Title: rdxA, Oxygen-insensitive NADPH nitroreductase, Helicobacter pylori [Q9ZKP7]

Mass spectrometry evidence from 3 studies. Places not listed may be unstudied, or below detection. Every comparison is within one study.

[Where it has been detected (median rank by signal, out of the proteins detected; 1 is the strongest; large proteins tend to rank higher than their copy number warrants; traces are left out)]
- cultured cells	rank 86 of 1100 (3 studies, 54 to 1100)

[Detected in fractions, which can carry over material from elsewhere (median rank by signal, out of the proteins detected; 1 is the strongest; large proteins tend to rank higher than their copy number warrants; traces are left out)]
- cultured cells, shaving supernatant	rank 74 of 800 (1 study)

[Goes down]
- trypsin shaving vs no trypsin, 10 min, unfixed cells [shaving supernatant of live Helicobacter pylori strain J99 cells]: 1.8× (n=4)
- trypsin shaving vs no trypsin, 20 min, unfixed cells [shaving supernatant of live Helicobacter pylori strain J99 cells]: 2.4× (n=4)
- trypsin shaving vs no trypsin, 30 min, unfixed cells [shaving supernatant of live Helicobacter pylori strain J99 cells]: 2.5× (n=4)
- trypsin shaving vs no trypsin, 30 min, PFA-fixed cells [shaving supernatant of live Helicobacter pylori strain J99 cells]: 1.5× (n=4)